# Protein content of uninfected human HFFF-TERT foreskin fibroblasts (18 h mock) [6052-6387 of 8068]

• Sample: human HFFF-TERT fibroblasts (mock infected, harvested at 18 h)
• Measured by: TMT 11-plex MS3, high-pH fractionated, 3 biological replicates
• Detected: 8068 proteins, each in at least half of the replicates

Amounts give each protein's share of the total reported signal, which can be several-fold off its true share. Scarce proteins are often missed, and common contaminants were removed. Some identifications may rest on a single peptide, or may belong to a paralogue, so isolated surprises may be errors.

TMEM106B (Transmembrane protein 106B) [Q9NUM4]: 18 ppm; PNKD (Probable thioesterase PNKD) [Q8N490]: 18 ppm; SMURF1 (E3 ubiquitin-protein ligase SMURF1) [Q9HCE7]: 18 ppm; TOMM7 (Mitochondrial import receptor subunit TOM7 homolog) [Q9P0U1]: 18 ppm; HAUS8 (HAUS augmin-like complex subunit 8) [Q9BT25]: 18 ppm; HUS1 (Checkpoint protein HUS1) [O60921]: 18 ppm; ADNP2 (Activity-dependent neuroprotector homeobox protein 2) [Q6IQ32]: 18 ppm; EYA3 (Protein phosphatase EYA3) [Q99504]: 18 ppm; RHBDF2 (Inactive rhomboid protein 2) [Q6PJF5]: 18 ppm; ZFAND5 (AN1-type zinc finger protein 5) [O76080]: 18 ppm; PHLDA2 (Pleckstrin homology-like domain family A member 2) [Q53GA4]: 18 ppm; TSC22D3 (TSC22 domain family protein 3) [Q99576]: 18 ppm; TMUB2 (Transmembrane and ubiquitin-like domain-containing protein 2) [Q71RG4]: 18 ppm; CSNK1D (Casein kinase I isoform delta) [P48730]: 18 ppm; RABL2B (Rab-like protein 2B) [Q9UNT1]: 18 ppm; FBXO6 (F-box only protein 6) [Q9NRD1]: 18 ppm.
TCHP (Trichoplein keratin filament-binding protein) [Q9BT92]: 18 ppm; CYBC1 (Cytochrome b-245 chaperone 1) [Q9BQA9]: 18 ppm; LGALS3BP (Galectin-3-binding protein) [Q08380]: 18 ppm; TOR3A (Torsin-3A) [Q9H497]: 18 ppm; SNX14 (Sorting nexin-14) [Q9Y5W7]: 18 ppm; KATNB1 (Katanin p80 WD40 repeat-containing subunit B1) [Q9BVA0]: 18 ppm; ARL14EP (ARL14 effector protein) [Q8N8R7]: 18 ppm; SC5D (Lathosterol oxidase) [O75845]: 18 ppm; TCEAL7 (Transcription elongation factor A protein-like 7) [Q9BRU2]: 18 ppm; SLC7A11 (Cystine/glutamate transporter) [Q9UPY5]: 18 ppm; STARD4 (StAR-related lipid transfer protein 4) [Q96DR4]: 18 ppm; UBE2E3 (Ubiquitin-conjugating enzyme E2 E3) [Q969T4]: 18 ppm; MLYCD (Malonyl-CoA decarboxylase, mitochondrial) [O95822]: 18 ppm; BLOC1S5 (Biogenesis of lysosome-related organelles complex 1 subunit 5) [Q8TDH9]: 18 ppm, found in 2 of 3; SAYSD1 (SAYSvFN domain-containing protein 1) [Q9NPB0]: 18 ppm; LIN7A (Protein lin-7 homolog A) [O14910]: 18 ppm.
BICRA (BRD4-interacting chromatin-remodeling complex-associated protein) [Q9NZM4]: 18 ppm; ASF1A (Histone chaperone ASF1A) [Q9Y294]: 18 ppm; TRIT1 (tRNA dimethylallyltransferase) [Q9H3H1]: 18 ppm; WRAP53 (Telomerase Cajal body protein 1) [Q9BUR4]: 18 ppm; MAP4K2 (Mitogen-activated protein kinase kinase kinase kinase 2) [Q12851]: 18 ppm; TEPSIN (AP-4 complex accessory subunit Tepsin) [Q96N21]: 18 ppm; TADA2B (Transcriptional adapter 2-beta) [Q86TJ2]: 18 ppm, found in 2 of 3; FAIM (Fas apoptotic inhibitory molecule 1) [Q9NVQ4]: 18 ppm; HIVEP2 (Transcription factor HIVEP2) [P31629]: 18 ppm; NABP2 (SOSS complex subunit B1) [Q9BQ15]: 18 ppm; PIAS1 (E3 SUMO-protein ligase PIAS1) [O75925]: 18 ppm; KIFAP3 (Kinesin-associated protein 3) [Q92845]: 18 ppm; PCBD2 (Pterin-4-alpha-carbinolamine dehydratase 2) [Q9H0N5]: 18 ppm; CISD3 (CDGSH iron-sulfur domain-containing protein 3, mitochondrial) [P0C7P0]: 18 ppm; GON4L (GON-4-like protein) [Q3T8J9]: 18 ppm; EPC1 (Enhancer of polycomb homolog 1) [Q9H2F5]: 18 ppm.
AP5Z1 (AP-5 complex subunit zeta-1) [O43299]: 18 ppm; GINS1 (DNA replication complex GINS protein PSF1) [Q14691]: 18 ppm; ATP5MJ (ATP synthase F(0) complex subunit j, mitochondrial) [P56378]: 18 ppm; PRKD2 (Serine/threonine-protein kinase D2) [Q9BZL6]: 18 ppm; NAA20 (N-alpha-acetyltransferase 20) [P61599]: 18 ppm; CETN3 (Centrin-3) [O15182]: 18 ppm; THNSL1 (Threonine synthase-like 1) [Q8IYQ7]: 18 ppm; RPP25 (Ribonuclease P protein subunit p25) [Q9BUL9]: 18 ppm; TAF9 (Transcription initiation factor TFIID subunit 9) [Q16594]: 18 ppm; GARRE1 (Granule associated Rac and RHOG effector protein 1) [O15063]: 18 ppm; ATP5MF (ATP synthase F(0) complex subunit f, mitochondrial) [P56134]: 18 ppm; BLTP2 (Bridge-like lipid transfer protein family member 2) [Q14667]: 18 ppm; STOML1 (Stomatin-like protein 1) [Q9UBI4]: 18 ppm; TYW5 (tRNA wybutosine-synthesizing protein 5) [A2RUC4]: 18 ppm; PLS1 (Plastin-1) [Q14651]: 18 ppm; ATG9A (Autophagy-related protein 9A) [Q7Z3C6]: 18 ppm.
NUDT12 (NAD-capped RNA hydrolase NUDT12) [Q9BQG2]: 18 ppm; STRBP (Spermatid perinuclear RNA-binding protein) [Q96SI9]: 17 ppm; RUNX1 (Runt-related transcription factor 1) [Q01196]: 17 ppm; LOXL1 (Lysyl oxidase homolog 1) [Q08397]: 17 ppm; F8 (Coagulation factor VIII) [P00451]: 17 ppm, found in 2 of 3; GINS2 (DNA replication complex GINS protein PSF2) [Q9Y248]: 17 ppm; PAXIP1 (PAX-interacting protein 1) [Q6ZW49]: 17 ppm; TULP3 (Tubby-related protein 3) [O75386]: 17 ppm; TFB2M (Dimethyladenosine transferase 2, mitochondrial) [Q9H5Q4]: 17 ppm; SPG11 (Spatacsin) [Q96JI7]: 17 ppm; SLC25A15 (Mitochondrial ornithine transporter 1) [Q9Y619]: 17 ppm; CNNM4 (Metal transporter CNNM4) [Q6P4Q7]: 17 ppm; MCL1 (Induced myeloid leukemia cell differentiation protein Mcl-1) [Q07820]: 17 ppm; DHX32 (Putative pre-mRNA-splicing factor ATP-dependent RNA helicase DHX32) [Q7L7V1]: 17 ppm; RAPGEF1 (Rap guanine nucleotide exchange factor 1) [Q13905]: 17 ppm; AP4M1 (AP-4 complex subunit mu-1) [O00189]: 17 ppm.
ELMO1 (Engulfment and cell motility protein 1) [Q92556]: 17 ppm; SNX24 (Sorting nexin-24) [Q9Y343]: 17 ppm; MAN2C1 (Alpha-mannosidase 2C1) [Q9NTJ4]: 17 ppm; DDA1 (DET1- and DDB1-associated protein 1) [Q9BW61]: 17 ppm; FZD2 (Frizzled-2) [Q14332]: 17 ppm; FHIP2B (FHF complex subunit HOOK-interacting protein 2B) [Q86V87]: 17 ppm; RLF (Zinc finger protein Rlf) [Q13129]: 17 ppm; ME3 (NADP-dependent malic enzyme, mitochondrial) [Q16798]: 17 ppm; POU2F2 (POU domain, class 2, transcription factor 2) [P09086]: 17 ppm; KCTD13 (BTB/POZ domain-containing adapter for CUL3-mediated RhoA degradation protein 1) [Q8WZ19]: 17 ppm; NFU1 (NFU1 iron-sulfur cluster scaffold homolog, mitochondrial) [Q9UMS0]: 17 ppm; GNA12 (Guanine nucleotide-binding protein subunit alpha-12) [Q03113]: 17 ppm; ISOC1 (Isochorismatase domain-containing protein 1) [Q96CN7]: 17 ppm; NFATC3 (Nuclear factor of activated T-cells, cytoplasmic 3) [Q12968]: 17 ppm; PTCD1 (Pentatricopeptide repeat-containing protein 1, mitochondrial) [O75127]: 17 ppm; C1D (Nuclear nucleic acid-binding protein C1D) [Q13901]: 17 ppm.
RPUSD4 (Pseudouridylate synthase RPUSD4, mitochondrial) [Q96CM3]: 17 ppm; TANGO2 (Transport and Golgi organization protein 2 homolog) [Q6ICL3]: 17 ppm; CREB3L1 (Cyclic AMP-responsive element-binding protein 3-like protein 1) [Q96BA8]: 17 ppm; THTPA (Thiamine-triphosphatase) [Q9BU02]: 17 ppm; SELENOF (Selenoprotein F) [O60613]: 17 ppm; MGST3 (Glutathione S-transferase 3, mitochondrial) [O14880]: 17 ppm; DIS3L (DIS3-like exonuclease 1) [Q8TF46]: 17 ppm; PPOX (Protoporphyrinogen oxidase) [P50336]: 17 ppm; C1R (Complement C1r subcomponent) [P00736]: 17 ppm; POLE4 (DNA polymerase epsilon subunit 4) [Q9NR33]: 17 ppm; LRRC17 (Leucine-rich repeat-containing protein 17) [Q8N6Y2]: 17 ppm; TUBE1 (Tubulin epsilon chain) [Q9UJT0]: 17 ppm; PEG10 (Retrotransposon-derived protein PEG10) [Q86TG7]: 17 ppm, found in 2 of 3; PTGS2 (Prostaglandin G/H synthase 2) [P35354]: 17 ppm, found in 2 of 3; ITPKB (Inositol-trisphosphate 3-kinase B) [P27987]: 17 ppm; NSUN6 (tRNA (cytosine(72)-C(5))-methyltransferase NSUN6) [Q8TEA1]: 17 ppm.
SEMA4C (Semaphorin-4C) [Q9C0C4]: 17 ppm; PLXNA2 (Plexin-A2) [O75051]: 17 ppm; DHX40 (Probable ATP-dependent RNA helicase DHX40) [Q8IX18]: 17 ppm; LPAR1 (Lysophosphatidic acid receptor 1) [Q92633]: 17 ppm; KCTD18 (BTB/POZ domain-containing protein KCTD18) [Q6PI47]: 17 ppm; ZNHIT2 (Zinc finger HIT domain-containing protein 2) [Q9UHR6]: 17 ppm; C2CD2 (C2 domain-containing protein 2) [Q9Y426]: 17 ppm; SARAF (Store-operated calcium entry-associated regulatory factor) [Q96BY9]: 17 ppm; SMG5 (Nonsense-mediated mRNA decay factor SMG5) [Q9UPR3]: 17 ppm; PRKAG2 (5'-AMP-activated protein kinase subunit gamma-2) [Q9UGJ0]: 17 ppm; YPEL5 (Protein yippee-like 5) [P62699]: 17 ppm; TSPAN14 (Tetraspanin-14) [Q8NG11]: 17 ppm; ALDH3B1 (Aldehyde dehydrogenase family 3 member B1) [P43353]: 17 ppm, found in 2 of 3; NUDT3 (Diphosphoinositol polyphosphate phosphohydrolase 1) [O95989]: 17 ppm, found in 2 of 3; MICU2 (Calcium uptake protein 2, mitochondrial) [Q8IYU8]: 17 ppm; LTBP2 (Latent-transforming growth factor beta-binding protein 2) [Q14767]: 17 ppm.
ARHGAP22 (Rho GTPase-activating protein 22) [Q7Z5H3]: 17 ppm; DPH1 (2-(3-amino-3-carboxypropyl)histidine synthase subunit 1) [Q9BZG8]: 17 ppm; ATF6 (Cyclic AMP-dependent transcription factor ATF-6 alpha) [P18850]: 17 ppm; ING5 (Inhibitor of growth protein 5) [Q8WYH8]: 17 ppm, found in 2 of 3; ACBD6 (Acyl-CoA-binding domain-containing protein 6) [Q9BR61]: 17 ppm; ATG101 (Autophagy-related protein 101) [Q9BSB4]: 17 ppm; ARHGAP42 (Rho GTPase-activating protein 42) [A6NI28]: 17 ppm, found in 2 of 3; DESI2 (Deubiquitinase DESI2) [Q9BSY9]: 17 ppm; CCDC85B (Coiled-coil domain-containing protein 85B) [Q15834]: 17 ppm; RAB33B (Ras-related protein Rab-33B) [Q9H082]: 17 ppm; FBXW11 (F-box/WD repeat-containing protein 11) [Q9UKB1]: 17 ppm; HRH1 (Histamine H1 receptor) [P35367]: 17 ppm; IGFBP6 (Insulin-like growth factor-binding protein 6) [P24592]: 17 ppm; AP4B1 (AP-4 complex subunit beta-1) [Q9Y6B7]: 17 ppm; CDC25C (M-phase inducer phosphatase 3) [P30307]: 17 ppm; HPS6 (BLOC-2 complex member HPS6) [Q86YV9]: 17 ppm.
BARD1 (BRCA1-associated RING domain protein 1) [Q99728]: 17 ppm, found in 2 of 3; MRPL55 (Large ribosomal subunit protein mL55) [Q7Z7F7]: 17 ppm; YIPF4 (Protein YIPF4) [Q9BSR8]: 17 ppm; METTL2B (tRNA N(3)-cytidine methyltransferase METTL2B) [Q6P1Q9]: 17 ppm; RABIF (Guanine nucleotide exchange factor MSS4) [P47224]: 17 ppm; RCHY1 (RING finger and CHY zinc finger domain-containing protein 1) [Q96PM5]: 17 ppm; TBC1D1 (TBC1 domain family member 1) [Q86TI0]: 17 ppm, found in 2 of 3; ALAS1 (5-aminolevulinate synthase, non-specific, mitochondrial) [P13196]: 17 ppm; VPS13B (Intermembrane lipid transfer protein VPS13B) [Q7Z7G8]: 17 ppm; ANAPC2 (Anaphase-promoting complex subunit 2) [Q9UJX6]: 16 ppm; UBN2 (Ubinuclein-2) [Q6ZU65]: 16 ppm; ZNF460 (Zinc finger protein 460) [Q14592]: 16 ppm; TCEAL1 (Transcription elongation factor A protein-like 1) [Q15170]: 16 ppm; TTC33 (Tetratricopeptide repeat protein 33) [Q6PID6]: 16 ppm; PSMB9 (Proteasome subunit beta type-9) [P28065]: 16 ppm; ERF (ETS domain-containing transcription factor ERF) [P50548]: 16 ppm.
SVEP1 (Sushi, von Willebrand factor type A, EGF and pentraxin domain-containing protein 1) [Q4LDE5]: 16 ppm; MED18 (Mediator of RNA polymerase II transcription subunit 18) [Q9BUE0]: 16 ppm; NLRX1 (NLR family member X1) [Q86UT6]: 16 ppm; KNSTRN (Small kinetochore-associated protein) [Q9Y448]: 16 ppm; CMTM3 (CKLF-like MARVEL transmembrane domain-containing protein 3) [Q96MX0]: 16 ppm; HDAC3 (Histone deacetylase 3) [O15379]: 16 ppm; CROCC2 (Ciliary rootlet coiled-coil protein 2) [H7BZ55]: 16 ppm; EAPP (E2F-associated phosphoprotein) [Q56P03]: 16 ppm; DCBLD2 (Discoidin, CUB and LCCL domain-containing protein 2) [Q96PD2]: 16 ppm; MRPL33 (Large ribosomal subunit protein bL33m) [O75394]: 16 ppm; CCNB2 (G2/mitotic-specific cyclin-B2) [O95067]: 16 ppm; MCEE (Methylmalonyl-CoA epimerase, mitochondrial) [Q96PE7]: 16 ppm, found in 2 of 3; C4B (Complement C4-B) [P0C0L5]: 16 ppm; B4GALT7 (Beta-1,4-galactosyltransferase 7) [Q9UBV7]: 16 ppm; BANP (Protein BANP) [Q8N9N5]: 16 ppm; ITM2C (Integral membrane protein 2C) [Q9NQX7]: 16 ppm.
TFEB (Transcription factor EB) [P19484]: 16 ppm, found in 2 of 3; GFER (FAD-linked sulfhydryl oxidase ALR) [P55789]: 16 ppm; KATNA1 (Katanin p60 ATPase-containing subunit A1) [O75449]: 16 ppm; ABRAXAS1 (BRCA1-A complex subunit Abraxas 1) [Q6UWZ7]: 16 ppm; NME3 (Nucleoside diphosphate kinase 3) [Q13232]: 16 ppm; ORC1 (Origin recognition complex subunit 1) [Q13415]: 16 ppm; NDUFA11 (NADH dehydrogenase [ubiquinone] 1 alpha subcomplex subunit 11) [Q86Y39]: 16 ppm; SEMA3D (Semaphorin-3D) [O95025]: 16 ppm; GPR108 (Protein GPR108) [Q9NPR9]: 16 ppm; BNIP2 (BCL2/adenovirus E1B 19 kDa protein-interacting protein 2) [Q12982]: 16 ppm; MSI1 (RNA-binding protein Musashi homolog 1) [O43347]: 16 ppm; ING4 (Inhibitor of growth protein 4) [Q9UNL4]: 16 ppm, found in 2 of 3; RANBP10 (Ran-binding protein 10) [Q6VN20]: 16 ppm; PRXL2C (Peroxiredoxin-like 2C) [Q7RTV5]: 16 ppm; SLC19A1 (Reduced folate transporter) [P41440]: 16 ppm; SSBP4 (Single-stranded DNA-binding protein 4) [Q9BWG4]: 16 ppm, found in 2 of 3.
TCF3 (Transcription factor E2-alpha) [P15923]: 16 ppm; EFEMP1 (EGF-containing fibulin-like extracellular matrix protein 1) [Q12805]: 16 ppm; LY75 (Lymphocyte antigen 75) [O60449]: 16 ppm; POLR2H (DNA-directed RNA polymerases I, II, and III subunit RPABC3) [P52434]: 16 ppm; KXD1 (KxDL motif-containing protein 1) [Q9BQD3]: 16 ppm; NKAP (NF-kappa-B-activating protein) [Q8N5F7]: 16 ppm; NRF1 (Nuclear respiratory factor 1) [Q16656]: 16 ppm; TK2 (Thymidine kinase 2, mitochondrial) [O00142]: 16 ppm; ZNG1C (Zinc-regulated GTPase metalloprotein activator 1C) [Q5JTY5]: 16 ppm; TMCO6 (Transmembrane and coiled-coil domain-containing protein 6) [Q96DC7]: 16 ppm, found in 2 of 3; POLR3F (DNA-directed RNA polymerase III subunit RPC6) [Q9H1D9]: 16 ppm; NOL12 (Nucleolar protein 12) [Q9UGY1]: 16 ppm; R3HCC1 (R3H and coiled-coil domain-containing protein 1) [Q9Y3T6]: 16 ppm; MRPL42 (Large ribosomal subunit protein mL42) [Q9Y6G3]: 16 ppm; CHSY3 (Chondroitin sulfate synthase 3) [Q70JA7]: 16 ppm; KDM5C (Lysine-specific demethylase 5C) [P41229]: 16 ppm.
PPDPF (Pancreatic progenitor cell differentiation and proliferation factor) [Q9H3Y8]: 16 ppm; MRPS14 (Small ribosomal subunit protein uS14m) [O60783]: 16 ppm; HAX1 (HCLS1-associated protein X-1) [O00165]: 16 ppm; DAGLB (Diacylglycerol lipase-beta) [Q8NCG7]: 16 ppm; HMGXB4 (HMG domain-containing protein 4) [Q9UGU5]: 16 ppm; MPC2 (Mitochondrial pyruvate carrier 2) [O95563]: 16 ppm, found in 2 of 3; SUCO (SUN domain-containing ossification factor) [Q9UBS9]: 16 ppm; FASTKD5 (FAST kinase domain-containing protein 5, mitochondrial) [Q7L8L6]: 16 ppm; DNAL1 (Dynein axonemal light chain 1) [Q4LDG9]: 16 ppm; PTGR3 (Prostaglandin reductase 3) [Q8N4Q0]: 16 ppm; SLC25A32 (Solute carrier family 25 member 32) [Q9H2D1]: 16 ppm, found in 2 of 3; FAM111B (Serine protease FAM111B) [Q6SJ93]: 16 ppm; SECISBP2 (Selenocysteine insertion sequence-binding protein 2) [Q96T21]: 16 ppm, found in 2 of 3; SAMD1 (Sterile alpha motif domain-containing protein 1) [Q6SPF0]: 16 ppm, found in 2 of 3; LSM5 (U6 snRNA-associated Sm-like protein LSm5) [Q9Y4Y9]: 16 ppm; SPOCK1 (Testican-1) [Q08629]: 16 ppm.
CXXC5 (CXXC-type zinc finger protein 5) [Q7LFL8]: 16 ppm; CENPM (Centromere protein M) [Q9NSP4]: 16 ppm; PGGT1B (Geranylgeranyl transferase type-1 subunit beta) [P53609]: 16 ppm; INO80E (INO80 complex subunit E) [Q8NBZ0]: 16 ppm; TMEM185B (Transmembrane protein 185B) [Q9H7F4]: 16 ppm; FOXC2 (Forkhead box protein C2) [Q99958]: 16 ppm; ACTR8 (Actin-related protein 8) [Q9H981]: 16 ppm; NHLRC3 (NHL repeat-containing protein 3) [Q5JS37]: 16 ppm; BRF1 (Transcription factor IIIB 90 kDa subunit) [Q92994]: 16 ppm; TNFRSF10D (Tumor necrosis factor receptor superfamily member 10D) [Q9UBN6]: 16 ppm; PHLDA3 (Pleckstrin homology-like domain family A member 3) [Q9Y5J5]: 16 ppm; CUL9 (Cullin-9) [Q8IWT3]: 16 ppm, found in 2 of 3; DPY30 (Protein dpy-30 homolog) [Q9C005]: 16 ppm; OLFML3 (Olfactomedin-like protein 3) [Q9NRN5]: 16 ppm; POLR2J (DNA-directed RNA polymerase II subunit RPB11-a) [P52435]: 16 ppm; TIMMDC1 (Complex I assembly factor TIMMDC1, mitochondrial) [Q9NPL8]: 15 ppm.
VEGFC (Vascular endothelial growth factor C) [P49767]: 15 ppm; AGGF1 (Angiogenic factor with G patch and FHA domains 1) [Q8N302]: 15 ppm; TTN (Titin) [Q8WZ42]: 15 ppm, found in 2 of 3; AMPD3 (AMP deaminase 3) [Q01432]: 15 ppm; TMEM87B (Transmembrane protein 87B) [Q96K49]: 15 ppm; IKBKE (Inhibitor of nuclear factor kappa-B kinase subunit epsilon) [Q14164]: 15 ppm; TMLHE (Trimethyllysine dioxygenase, mitochondrial) [Q9NVH6]: 15 ppm; GDF6 (Growth/differentiation factor 6) [Q6KF10]: 15 ppm; FAM110B (Protein FAM110B) [Q8TC76]: 15 ppm, found in 2 of 3; RBL1 (Retinoblastoma-like protein 1) [P28749]: 15 ppm; ALG9 (Alpha-1,2-mannosyltransferase ALG9) [Q9H6U8]: 15 ppm; STXBP6 (Syntaxin-binding protein 6) [Q8NFX7]: 15 ppm; CCDC167 (Coiled-coil domain-containing protein 167) [Q9P0B6]: 15 ppm; WFDC1 (WAP four-disulfide core domain protein 1) [Q9HC57]: 15 ppm; LYSMD3 (LysM and putative peptidoglycan-binding domain-containing protein 3) [Q7Z3D4]: 15 ppm, found in 2 of 3; ATG4C (Cysteine protease ATG4C) [Q96DT6]: 15 ppm.
ANKRD39 (Ankyrin repeat domain-containing protein 39) [Q53RE8]: 15 ppm; CRYL1 (Lambda-crystallin homolog) [Q9Y2S2]: 15 ppm; ALDH1A2 (Retinal dehydrogenase 2) [O94788]: 15 ppm, found in 2 of 3; CASP9 (Caspase-9) [P55211]: 15 ppm; KSR1 (Kinase suppressor of Ras 1) [Q8IVT5]: 15 ppm; TONSL (Tonsoku-like protein) [Q96HA7]: 15 ppm, found in 2 of 3; LZTS1 (Leucine zipper putative tumor suppressor 1) [Q9Y250]: 15 ppm; BAP1 (Ubiquitin carboxyl-terminal hydrolase BAP1) [Q92560]: 15 ppm; TMSB4X (Thymosin beta-4) [P62328]: 15 ppm; FAM118A (Protein FAM118A) [Q9NWS6]: 15 ppm, found in 2 of 3; CDK8 (Cyclin-dependent kinase 8) [P49336]: 15 ppm; CARD19 (Caspase recruitment domain-containing protein 19) [Q96LW7]: 15 ppm, found in 2 of 3; SERINC1 (Serine incorporator 1) [Q9NRX5]: 15 ppm; IGF2 (Insulin-like growth factor 2) [P01344]: 15 ppm; PLP2 (Proteolipid protein 2) [Q04941]: 15 ppm; CERS2 (Ceramide synthase 2) [Q96G23]: 15 ppm.
MLLT11 (Protein AF1q) [Q13015]: 15 ppm; IRAK1 (Interleukin-1 receptor-associated kinase 1) [P51617]: 15 ppm; CDC42EP5 (Cdc42 effector protein 5) [Q6NZY7]: 15 ppm; KDELR3 (ER lumen protein-retaining receptor 3) [O43731]: 15 ppm; PPP2R5B (Serine/threonine-protein phosphatase 2A 56 kDa regulatory subunit beta isoform) [Q15173]: 15 ppm; SAMTOR (S-adenosylmethionine sensor upstream of mTORC1) [Q1RMZ1]: 15 ppm; UNKL (Putative E3 ubiquitin-protein ligase UNKL) [Q9H9P5]: 15 ppm; MEA1 (Male-enhanced antigen 1) [Q16626]: 15 ppm; PLD2 (Phospholipase D2) [O14939]: 15 ppm; FAM171A1 (Protein FAM171A1) [Q5VUB5]: 15 ppm; GLT8D2 (Glycosyltransferase 8 domain-containing protein 2) [Q9H1C3]: 15 ppm; CLSTN1 (Calsyntenin-1) [O94985]: 15 ppm, found in 2 of 3; KDM6A (Lysine-specific demethylase 6A) [O15550]: 15 ppm; TMEM126A (Transmembrane protein 126A) [Q9H061]: 15 ppm; STX3 (Syntaxin-3) [Q13277]: 15 ppm; PTDSS1 (Phosphatidylserine synthase 1) [P48651]: 15 ppm, found in 2 of 3.
GSTT2 (Glutathione S-transferase theta-2) [P0CG29]: 15 ppm; CEP57 (Centrosomal protein of 57 kDa) [Q86XR8]: 15 ppm; FAM193B (Protein FAM193B) [Q96PV7]: 15 ppm; B3GALT6 (Beta-1,3-galactosyltransferase 6) [Q96L58]: 15 ppm; PCTP (Phosphatidylcholine transfer protein) [Q9UKL6]: 15 ppm; SHROOM1 (Protein Shroom1) [Q2M3G4]: 15 ppm; TGFBR1 (TGF-beta receptor type-1) [P36897]: 15 ppm; HAUS7 (HAUS augmin-like complex subunit 7) [Q99871]: 15 ppm; SEC11C (Signal peptidase complex catalytic subunit SEC11C) [Q9BY50]: 15 ppm; ACOT8 (Acyl-coenzyme A thioesterase 8) [O14734]: 15 ppm; ING2 (Inhibitor of growth protein 2) [Q9H160]: 15 ppm; GSE1 (Genetic suppressor element 1) [Q14687]: 15 ppm; SS18 (Protein SSXT) [Q15532]: 15 ppm, found in 2 of 3; TMEM135 (Transmembrane protein 135) [Q86UB9]: 15 ppm; TSPAN3 (Tetraspanin-3) [O60637]: 15 ppm; RNPC3 (RNA-binding region-containing protein 3) [Q96LT9]: 15 ppm.
IGFN1 (Immunoglobulin-like and fibronectin type III domain-containing protein 1) [Q86VF2]: 15 ppm; CYTH3 (Cytohesin-3) [O43739]: 15 ppm, found in 2 of 3; GALNT3 (Polypeptide N-acetylgalactosaminyltransferase 3) [Q14435]: 15 ppm; PITPNC1 (Cytoplasmic phosphatidylinositol transfer protein 1) [Q9UKF7]: 15 ppm; SNX15 (Sorting nexin-15) [Q9NRS6]: 15 ppm; APBB1 (Amyloid beta precursor protein binding family B member 1) [O00213]: 15 ppm; MRPL18 (Large ribosomal subunit protein uL18m) [Q9H0U6]: 15 ppm; GAB2 (GRB2-associated-binding protein 2) [Q9UQC2]: 15 ppm; NAT14 (Probable N-acetyltransferase 14) [Q8WUY8]: 15 ppm, found in 2 of 3; NUP43 (Nucleoporin Nup43) [Q8NFH3]: 15 ppm; HSD17B7 (3-keto-steroid reductase/17-beta-hydroxysteroid dehydrogenase 7) [P56937]: 15 ppm; HMGN4 (High mobility group nucleosome-binding domain-containing protein 4) [O00479]: 15 ppm; PPCDC (Phosphopantothenoylcysteine decarboxylase) [Q96CD2]: 15 ppm; ASB6 (Ankyrin repeat and SOCS box protein 6) [Q9NWX5]: 15 ppm, found in 2 of 3; CAMK1D (Calcium/calmodulin-dependent protein kinase type 1D) [Q8IU85]: 15 ppm; ELAVL4 (ELAV-like protein 4) [P26378]: 15 ppm.
RYK (Tyrosine-protein kinase RYK) [P34925]: 15 ppm; ZNF217 (Zinc finger protein 217) [O75362]: 15 ppm; PRDM10 (PR domain zinc finger protein 10) [Q9NQV6]: 15 ppm; PLCL2 (Inactive phospholipase C-like protein 2) [Q9UPR0]: 15 ppm; ATP8B1 (Phospholipid-transporting ATPase IC) [O43520]: 15 ppm; RDH13 (Retinol dehydrogenase 13) [Q8NBN7]: 15 ppm; ZRANB3 (DNA annealing helicase and endonuclease ZRANB3) [Q5FWF4]: 15 ppm, found in 2 of 3; KRAS (GTPase KRas) [P01116]: 15 ppm; CINP (Cyclin-dependent kinase 2-interacting protein) [Q9BW66]: 15 ppm; EEF1A1 (Elongation factor 1-alpha 1) [P68104]: 15 ppm, found in 2 of 3; CAB39L (Calcium-binding protein 39-like) [Q9H9S4]: 15 ppm; PWWP2A (PWWP domain-containing protein 2A) [Q96N64]: 15 ppm; SMAD1 (Mothers against decapentaplegic homolog 1) [Q15797]: 15 ppm; IL17RA (Interleukin-17 receptor A) [Q96F46]: 15 ppm; ZGPAT (Zinc finger CCCH-type with G patch domain-containing protein) [Q8N5A5]: 15 ppm; EIF2AK3 (Eukaryotic translation initiation factor 2-alpha kinase 3) [Q9NZJ5]: 15 ppm.